Daphnia magna APZ42_013317 (FAS1 domain-containing protein)

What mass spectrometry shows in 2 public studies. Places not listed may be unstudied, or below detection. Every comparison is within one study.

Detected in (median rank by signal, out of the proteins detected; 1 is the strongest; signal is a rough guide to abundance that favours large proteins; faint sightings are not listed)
  whole body  rank 1300 of 4400 (1 study)
  gut  rank 1600 of 5000 (1 study)
  whole organism  rank 1600 of 2300 (1 study)